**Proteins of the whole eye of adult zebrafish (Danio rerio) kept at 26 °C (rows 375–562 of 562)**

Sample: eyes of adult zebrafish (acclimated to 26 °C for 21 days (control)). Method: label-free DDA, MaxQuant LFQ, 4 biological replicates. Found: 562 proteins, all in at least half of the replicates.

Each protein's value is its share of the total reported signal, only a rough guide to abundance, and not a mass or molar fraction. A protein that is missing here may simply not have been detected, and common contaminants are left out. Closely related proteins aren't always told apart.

Rank	Gene	Protein	Amount (ppm)
375	uqcrc1	Mitochondrial-processing peptidase subunit beta	88
376	rpl13	Large ribosomal subunit protein eL13	88
377	fn1b	Fibronectin	88
378	alpl	Alkaline phosphatase	88
379	pde6c	Phosphodiesterase	87
380	anxa13l	Annexin	86
381	ppib	Peptidyl-prolyl cis-trans isomerase	86
382	st13	Hsc70-interacting protein	85
383	col12a1b	Collagen alpha-1(XII) chain isoform X9	84
384	shroom3	Protein Shroom3	84
385	srl	Sarcalumenin	83
386	gpx1a	Glutathione peroxidase	83
387	ube2na	Ube2n protein	83
388	pde6a	Phosphodiesterase	83
389	tpm4a	Tropomyosin alpha-1 chain	82
390	pdca	Phosducin	80
391	A0A8M6YW17		79
392	cdc42l	Cell division control protein 42 homolog	79
393	rs1a	Retinoschisin 1a	78
394	stx1b	Syntaxin-1B	78
395	aldh6a1	Methylmalonate-semialdehyde/malonate-semialdehyde dehydrogenase [acylating], mitochondrial	77
396	tpi1a	Triosephosphate isomerase A	76
397	ywhah	14-3-3 protein eta	76
398	rpl18	60S ribosomal protein L18	75
399	setb	SET nuclear proto-oncogene b isoform X1	75
400	alyref	THO complex subunit 4	74
401	slc25a11	Mitochondrial 2-oxoglutarate/malate carrier protein	74
402	rps8	Small ribosomal subunit protein eS8	74
403	atp1b2b	Sodium/potassium-transporting ATPase subunit beta	74
404	vtg6	Vitellogenin 6 precursor	73
405	rpl28	Large ribosomal subunit protein eL28	73
406	sec23a	Protein transport protein Sec23A	71
407	pls3/lcp1	Plastin-3	70
408	hspa9	Stress-70 protein, mitochondrial	70
409	cyc1	Cytochrome c1, heme protein, mitochondrial	69
410	cct4	T-complex protein 1 subunit delta	68
411	bgnb	Biglycan	67
412	rhoac/rhoaa/rhoab/…	Rho-related GTP-binding protein RhoA-C	67
413	rplp0	Large ribosomal subunit protein uL10	66
414	slc4a1a	Anion exchange protein	66
415	gdi1	Rab GDP dissociation inhibitor	66
416	rpl15	Ribosomal protein L15	66
417	anxa11b	Annexin	66
418	arhgdia	Rho GDP-dissociation inhibitor 1	66
419	c9	Complement component C9	65
420	sptbn2	Spectrin beta chain	65
421	p4hb	Protein disulfide-isomerase	63
422	capn2b	calpain-2	63
423	rpl30	Large ribosomal subunit protein eL30	62
424	psap	Prosaposin	62
425	rps13	Small ribosomal subunit protein uS15	61
426	sfxn3	Sideroflexin	61
427	clta	Clathrin light chain	61
428	desma	Desmin	60
429	rpl27a	Large ribosomal subunit protein uL15	60
430	capza1b	F-actin-capping protein subunit alpha	60
431	rdh5	Retinol dehydrogenase 5 isoform X2	60
432	dlat	Acetyltransferase component of pyruvate dehydrogenase complex	59
433	dnm1a	dynamin GTPase	58
434	slc1a2b	Amino acid transporter	58
435	si:dkey-238o13.4	Si:dkey-238o13.4	58
436	plecb	Plectin b	57
437	psma8	Proteasome subunit alpha type	57
438	phb	Prohibitin	56
439	gstr	Glutathione S-transferase rho	56
440	A0A8M6YTS5		56
441	cltcb	Clathrin heavy chain	55
442	wdr1	WD repeat domain 1	55
443	pde6gb	Rhodopsin-sensitive cGMP 3',5'-cyclic phosphodiesterase subunit gamma	54
444	snap91b	Clathrin coat assembly protein AP180	54
445	rpl7	Large ribosomal subunit protein uL30	54
446	ywhaqa	Tyrosine 3-monooxygenase/tryptophan 5-monooxygenase activation protein, theta polypeptide a	54
447	hspa5	Endoplasmic reticulum chaperone BIP	53
448	basp1	Brain acid soluble protein 1 homolog	52
449	dpysl5a	Collapsin response mediator protein 5.1	52
450	cct8	T-complex protein 1 subunit theta	51
451	ndrg2	Protein NDRG2	51
452	rpl7a	60S ribosomal protein L7a	50
453	si:dkey-77a20.5	Microtubule-associated protein	50
454	arl3	ADP-ribosylation factor-like protein 3	50
455	LOC100001114	Microtubule-associated protein	48
456	snap25a	Synaptosomal-associated protein 25-A	48
457	camk2g2	calcium/calmodulin-dependent protein kinase	48
458	cnp	2',3'-cyclic-nucleotide 3'-phosphodiesterase	48
459	tnnt3b	Fast muscle troponin T isoform TnnT3b	47
460	lmnb1	Lamin B1	47
461	A0A8M9P2V3		47
462	taldo1	Transaldolase	47
463	rps16	Small ribosomal subunit protein uS9	46
464	kera	Keratocan	46
465	guk1b	Guanylate kinase	46
466	pebp1	Phosphatidylethanolamine binding protein	46
467	ndufv1	NADH dehydrogenase [ubiquinone] flavoprotein 1, mitochondrial	45
468	selenbp1	Methanethiol oxidase	44
469	arpc4	Actin-related protein 2/3 complex subunit 4	44
470	marcksl1a	MARCKS-related protein 1-A	43
471	anxa3b	Annexin	42
472	scinlb	Macrophage-capping protein	42
473	A0A8M9PYW7		41
474	eml2	Echinoderm microtubule-associated protein-like 2 isoform X2	41
475	dgkaa	Diacylglycerol kinase	41
476	atp6v0a1b	V-type proton ATPase subunit a	41
477	ppp1cb	Serine/threonine-protein phosphatase	41
478	ilf2	Interleukin enhancer-binding factor 2 homolog	41
479	me2	Malic enzyme	41
480	cct3	T-complex protein 1 subunit gamma	40
481	hk1	Hexokinase	40
482	uba1	E1 ubiquitin-activating enzyme	39
483	apoa4b.2	Apolipoprotein A-IV b, tandem duplicate 2	39
484	crygm2f	Crystallin, gamma M2f	39
485	epyc	Epiphycan	39
486	ppp2cb	Serine/threonine-protein phosphatase	39
487	ndufv2	NADH dehydrogenase [ubiquinone] flavoprotein 2, mitochondrial	39
488	tufm	Elongation factor Tu	38
489	lrrc20	Leucine-rich repeat protein SHOC-2	37
490	ndufa10	NADH dehydrogenase [ubiquinone] 1 alpha subcomplex subunit 10, mitochondrial	37
491	rps2	Small ribosomal subunit protein uS5	36
492	hsp90b1	Endoplasmin	36
493	sdha	Succinate dehydrogenase [ubiquinone] flavoprotein subunit, mitochondrial	35
494	uqcrc2b	Cytochrome b-c1 complex subunit 2, mitochondrial	35
495	tpt1	Translationally-controlled tumor protein homolog	34
496	srsf1b/srsf1a	Serine/arginine-rich splicing factor 1B	34
497	col9a3	Collagen alpha-3(IX) chain precursor	33
498	ctsd	Cathepsin D	33
499	cndp2	Cytosolic non-specific dipeptidase	33
500	septin2	Septin-2 isoform X1	32
501	rpl9	Large ribosomal subunit protein uL6	31
502	tpd52l2b	Tpd52 like 2b isoform X11	31
503	rpl19	Large ribosomal subunit protein eL19	31
504	fh	Fumarate hydratase, mitochondrial	31
505	phgdh	D-3-phosphoglycerate dehydrogenase	31
506	nipsnap2	Protein NipSnap homolog 2	31
507	ces2	Carboxylic ester hydrolase	31
508	ywhae2	14-3-3 protein epsilon	30
509	immt	MICOS complex subunit MIC60	30
510	ahsg2	Alpha-2-HS-glycoprotein 2	30
511	cavin2a	Caveolae-associated protein 2a	29
512	pcxa	Pyruvate carboxylase	29
513	atp2b1a	Calcium-transporting ATPase	28
514	ndufb10	NADH dehydrogenase [ubiquinone] 1 beta subcomplex subunit 10	28
515	actn3b	Actinin alpha 3b	28
516	ndufs3	NADH dehydrogenase [ubiquinone] iron-sulfur protein 3, mitochondrial	27
517	bckdk	Protein-serine/threonine kinase	26
518	serpina1l	Serine (Or cysteine) proteinase inhibitor, clade A (Alpha-1 antiproteinase, antitrypsin), member 1, like precursor	25
519	glsa	glutaminase	24
520	actr3	Actin-related protein 3	24
521	glud1b	glutamate dehydrogenase [NAD(P)(+)]	23
522	stra6	Receptor for retinol uptake stra6	23
523	myh11a	Myosin-11a isoform X2	22
524	a2m2h	Alpha-2-macroglobulin	22
525	nono	Non-POU domain-containing octamer-binding protein isoform X2	22
526	neff1	Uncharacterized protein LOC321113	22
527	hnrnpm	Heterogeneous nuclear ribonucleoprotein M	21
528	atp6v1e1b	V-type proton ATPase subunit E 1	21
529	fkbp1aa	Peptidyl-prolyl cis-trans isomerase	21
530	fubp1	Far upstream element-binding protein 1 isoform X7	21
531	eef1g	Elongation factor 1-gamma	20
532	hnrnpa0l	Heterogeneous nuclear ribonucleoprotein A0,-like	20
533	sucla2	Succinyl-CoA ligase subunit beta	20
534	ogdha	2-oxoglutarate dehydrogenase complex component E1	20
535	ap2b1	AP complex subunit beta	18
536	slc25a12	Calcium-binding mitochondrial carrier protein Aralar1	17
537	hnrnpul1l	Heterogeneous nuclear ribonucleoprotein U-like protein 1	16
538	mtap	S-methyl-5'-thioadenosine phosphorylase	16
539	rbp4	Plasma retinol-binding protein II	16
540	syt1a	Synaptotagmin	16
541	usp5	Ubiquitin carboxyl-terminal hydrolase	16
542	eif4a1a	RNA helicase	15
543	mapk1	Mitogen-activated protein kinase	15
544	apcs	Pentraxin family member	15
545	atp6ap1a	ATPase H+ transporting accessory protein 1a precursor	14
546	cfl1l	Cfl1 protein	14
547	A0A8M6YVR9		14
548	psmd2	26S proteasome non-ATPase regulatory subunit 2	13
549	ddx5		13
550	fkbp4	peptidylprolyl isomerase	13
551	dync1h1	Cytoplasmic dynein 1 heavy chain 1	13
552	jac6	Jacalin 6	11
553	inpp5kb	Inositol polyphosphate 5-phosphatase K isoform X3	10
554	actr2a/actr2b	Actin-related protein 2-A	10
555	hpxb	Hemopexin	10
556	vclb	Vinculin	10
557	tgfbi	Transforming growth factor-beta-induced protein ig-h3	8.5
558	agla	Glycogen debranching enzyme	8.4
559	ecpas	Ecm29 proteasome adaptor and scaffold	6.5
560	ndrg4	NDRG family member 4	4.9
561	pafah1b2	Platelet-activating factor acetylhydrolase IB subunit alpha2	4.2
562	calb2a	Calretinin	1.8